## Collagen alpha-2(IV) chain (Col4a2), Mus musculus (entries 1 to 154 of 308)

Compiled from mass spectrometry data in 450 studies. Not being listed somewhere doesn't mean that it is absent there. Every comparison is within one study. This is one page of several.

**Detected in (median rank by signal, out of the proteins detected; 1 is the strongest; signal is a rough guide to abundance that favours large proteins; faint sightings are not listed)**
* thoracic aorta	no. 84 of 7900 (1 study)
* cerebral microvessels	no. 51 of 2300 (1 study)
* back skin dermis	no. 58 of 1900 (1 study)
* superior mesenteric artery	no. 70 of 2400 (1 study)
* middle cerebral artery	no. 53 of 1100 (1 study)
* cornea (Mus musculus with Homo sapiens)	no. 49 of 830 (1 study)
* glomerulus	no. 110 of 4200 (5 studies, 18 to 870)
* kidney glomerulus	no. 190 of 8800 (1 study)
* glomeruli	no. 210 of 9700 (1 study)
* small mesenteric artery	no. 72 of 1100 (1 study)
* cornea	no. 68 of 880 (1 study)
* dorsal root ganglion	no. 230 of 8800 (2 studies, 190 to 260)
* podocytes	no. 260 of 7400 (1 study)
* intestinal smooth muscle	no. 96 of 960 (1 study)
* ear dermis	no. 170 of 2000 (1 study)
* sciatic nerve	no. 280 of 5500 (6 studies, 150 to 780)
* aorta	no. 230 of 3600 (5 studies, 56 to 1600)
* adipose tissue	no. 320 of 6500 (1 study)
* gonadal adipose tissue	no. 320 of 6400 (1 study)
* cecal submucosal edema	no. 190 of 2100 (1 study)
* stomach	no. 420 of 7700 (3 studies, 370 to 640)
* EpH4 cells	no. 200 of 1800 (1 study)
* subcutaneous white adipose tissue	no. 390 of 6100 (3 studies, 330 to 1800)
* skeletal muscle fibers	no. 170 of 1000 (2 studies, 120 to 210)
* right ventricle	no. 360 of 4600 (3 studies, 250 to 520)
* lung fibroblasts	no. 510 of 7100 (1 study)
* colon (Mus musculus with Citrobacter rodentium)	no. 420 of 4700 (1 study)
* skin	no. 460 of 5400 (2 studies, 430 to 490)
* left ventricle	no. 480 of 4600 (5 studies, 260 to 1100)
* jejunum	no. 570 of 5400 (3 studies, 120 to 1700)
* soleus muscle	no. 500 of 4200 (7 studies, 160 to 1300)
* cardiac outflow tract	no. 640 of 6200 (1 study)
* lung	no. 630 of 5700 (19 studies, middle half 150 to 1400)
* kidney cortex	no. 370 of 1800 (1 study)
* abscess interface (Mus musculus with Staphylococcus aureus)	no. 440 of 2200 (1 study)
* tendon	no. 470 of 2300 (1 study)
* forepaw	no. 590 of 3500 (1 study)
* aortic root	no. 500 of 2400 (1 study)
* ovary	no. 860 of 6900 (2 studies, 790 to 940)
* ileum	no. 430 of 1600 (3 studies, 200 to 2000)
* visceral adipose tissue	no. 860 of 6300 (2 studies, 190 to 1500)
* subcutaneous adipose tissue	no. 870 of 6200 (2 studies, 520 to 1200)
* ascites	no. 420 of 1500 (2 studies, 390 to 460)
* back skin	no. 680 of 3600 (1 study)
* heart left ventricle	no. 540 of 2200 (5 studies, 500 to 1500)
* thymus	no. 1000 of 7900 (2 studies, 720 to 1300)
* intestinal villus	no. 370 of 1000 (1 study)
* heart	no. 730 of 3700 (30 studies, middle half 440 to 1000)
* bEnd.3 cells	no. 880 of 5300 (2 studies, 720 to 1000)
* gonadal white adipocytes	no. 1100 of 7600 (1 study)
* brown adipose tissue	no. 870 of 4700 (8 studies, middle half 460 to 1000)
* flexor digitorum brevis muscle	no. 520 of 1700 (1 study)
* amniotic fluid	no. 300 of 530 (1 study)
* intestine	no. 1200 of 7800 (2 studies, 670 to 1700)
* tibialis anterior muscle	no. 590 of 2000 (3 studies, 430 to 1100)
* epididymal white adipose tissue	no. 990 of 5500 (4 studies, 240 to 1200)
* large intestine	no. 1200 of 7300 (1 study)
* quadriceps muscle	no. 880 of 4000 (3 studies, 200 to 1300)
* ileum (Mus musculus with Schistosoma mansoni)	no. 450 of 1100 (1 study)
* skeletal muscle	no. 830 of 3500 (14 studies, middle half 550 to 1200)
* kidney tubules	no. 1100 of 6100 (2 studies, 600 to 1600)
* urine	no. 370 of 640 (3 studies, 270 to 560)
* pericytes	no. 1100 of 5000 (1 study)
* submandibular gland	no. 930 of 3900 (1 study)
* kidney	no. 1200 of 5800 (18 studies, middle half 620 to 1700)
* pancreas	no. 1300 of 7400 (2 studies, 560 to 2100)
* colon	no. 950 of 3400 (9 studies, middle half 750 to 1200)
* spleen	no. 1400 of 7500 (9 studies, middle half 1200 to 2400)
* muscle	no. 980 of 3500 (2 studies, 630 to 1300)
* pulmonary artery smooth muscle cells	no. 790 of 2200 (1 study)
* MEF cells	no. 1200 of 5100 (1 study)
* CGR8 cells	no. 1300 of 6000 (1 study)
* bronchoalveolar lavage fluid	no. 750 of 1900 (2 studies, 570 to 930)
* kidney abscess (Mus musculus with Staphylococcus aureus)	no. 800 of 2100 (1 study)
* lung tumor	no. 1200 of 5000 (2 studies, 540 to 1900)
* heart infarct border zone	no. 960 of 2900 (1 study)
* neuroblastoma tumor	no. 1600 of 8200 (2 studies, 1300 to 2000)
* extensor digitorum longus muscle	no. 1100 of 3400 (2 studies, 740 to 1400)
* sublingual gland	no. 1100 of 3900 (1 study)
* hepatoma cells	no. 1700 of 8600 (1 study)
* gastrocnemius muscle	no. 1100 of 3400 (5 studies, 260 to 1600)
* Neuro-2a cells	no. 1600 of 6900 (3 studies, 1200 to 1900)
* small intestine	no. 1500 of 6000 (2 studies, 1400 to 1600)
* embryo	no. 1500 of 5700 (1 study)
* blastocyst	no. 1500 of 5200 (2 studies, 390 to 2600)
* paw skin	no. 1700 of 6900 (2 studies)
* intestinal crypt (Paneth cell-enriched)	no. 660 of 1000 (1 study)
* 3T3-L1 adipocytes	no. 1200 of 3000 (1 study)
* triceps brachii muscle	no. 960 of 2000 (1 study)
* cochlea	no. 850 of 1500 (1 study)
* cardiomyocytes	no. 1800 of 5800 (2 studies, 560 to 3000)
* spinal cord	no. 1300 of 3300 (3 studies, 1300 to 2100)
* intestinal organoids	no. 1600 of 4600 (3 studies, 1000 to 3000)
* cerebrospinal fluid	no. 1100 of 1900 (3 studies, 1000 to 1200)
* proximal colon	no. 1900 of 5900 (1 study)
* cerebral cortex	no. 1800 of 5400 (10 studies, middle half 1300 to 2700)
* NIH-3T3 cells	no. 2000 of 6800 (3 studies, 1300 to 3000)
* cortical astrocytes	no. 2000 of 6500 (1 study)
* lymph node fibroblastic reticular cells	no. 1300 of 2800 (1 study)
* lacrimal gland	no. 960 of 1500 (1 study)
* right atrium	no. 1900 of 5500 (2 studies, 210 to 3500)
* circle of Willis	no. 1600 of 4000 (1 study)
* peripheral nerve	no. 1400 of 2900 (1 study)
* somites	no. 2200 of 7500 (1 study)
* mIMCD3 cells	no. 1900 of 5400 (1 study)
* liver endothelial cells	no. 1700 of 4100 (1 study)
* liver	no. 1900 of 5300 (60 studies, middle half 1400 to 2700)
* cecum	no. 1700 of 4200 (1 study)
* blood plasma	no. 1300 of 2400 (1 study)
* cerebellum	no. 2100 of 6000 (7 studies, 1300 to 3600)
* fibroblasts	no. 2400 of 7900 (1 study)
* striatum	no. 2200 of 6100 (4 studies, 1600 to 2800)
* head	no. 2100 of 5800 (1 study)
* renal proximal tubule cells	no. 1300 of 2000 (1 study)
* brainstem	no. 2000 of 5000 (2 studies, 1900 to 2100)
* pancreatic cancer cells	no. 2400 of 7100 (1 study)
* anterior presomitic mesoderm	no. 2500 of 7500 (1 study)
* distal colon	no. 2300 of 6000 (1 study)
* CLU177 cells	no. 2000 of 4100 (1 study)
* embryonic fibroblasts	no. 2500 of 6400 (20 studies, middle half 1700 to 2900)
* testis	no. 2800 of 7800 (4 studies, 970 to 6000)
* ML-1 cells	no. 2700 of 7000 (1 study)
* medial prefrontal cortex	no. 1600 of 2400 (1 study)
* tenocytes	no. 2500 of 6200 (1 study)
* hippocampus	no. 2300 of 5200 (19 studies, middle half 1700 to 2900)
* MutuDC cells	no. 2600 of 6400 (1 study)
* mesangial cells	no. 1900 of 3500 (1 study)
* cortex	no. 2100 of 4200 (1 study)
* bone marrow	no. 2900 of 7600 (2 studies, 1600 to 4100)
* MPC3 cells	no. 1700 of 2500 (1 study)
* lung neutrophils	no. 2100 of 3800 (1 study)
* brain	no. 2600 of 6000 (20 studies, middle half 2100 to 3300)
* alveolar type 2 cells	no. 2100 of 3700 (1 study)
* GT1-7 cells	no. 2100 of 3700 (1 study)
* lens	no. 1900 of 3100 (2 studies, 1800 to 2100)
* C2C12 cells	no. 2700 of 6100 (2 studies, 1900 to 3600)
* posterior presomitic mesoderm	no. 3000 of 7400 (1 study)
* peritoneal exudate cells	no. 2500 of 4700 (1 study)
* hippocampal graft (Homo sapiens with Mus musculus)	no. 3200 of 7600 (1 study)
* retina	no. 2300 of 3800 (4 studies, 850 to 3600)
* hypothalamus	no. 3000 of 6300 (5 studies, 360 to 4800)
* prefrontal cortex	no. 2700 of 5100 (3 studies, 1400 to 3400)
* primary myoblasts	no. 2800 of 5000 (2 studies, 1800 to 3800)
* liver sinusoidal endothelial cells	no. 3200 of 6500 (1 study)
* forebrain	no. 3400 of 7600 (1 study)
* thalamus	no. 3700 of 8800 (1 study)
* colon epithelial cells	no. 2800 of 4700 (1 study)
* LLC cells	no. 3100 of 5500 (1 study)
* liver-recruited macrophages	no. 2800 of 4600 (1 study)
* embryo head	no. 3700 of 7400 (1 study)
* skin fibroblasts	no. 3100 of 5400 (1 study)
* blood myeloid cells	no. 3400 of 6000 (1 study)
* MII oocytes	no. 3200 of 5200 (2 studies, 3000 to 3400)
* lineage-negative bone marrow cells	no. 2800 of 4000 (1 study)